## Pseudomonas aeruginosa PA1030 (RES domain-containing protein)

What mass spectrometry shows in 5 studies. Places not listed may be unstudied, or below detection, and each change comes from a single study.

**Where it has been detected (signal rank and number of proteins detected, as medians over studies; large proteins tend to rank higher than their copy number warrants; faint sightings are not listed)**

* cultured cells (Pseudomonas aeruginosa with Pseudomonas phage WCHPA-P1): no. 1500 of 3400 (1 study)
* cultured cells (Pseudomonas aeruginosa with Pseudomonas phage phiKZ): no. 1700 of 2700 (1 study)
* cultured cells: no. 2400 of 3900 (3 studies, 2400 to 2800)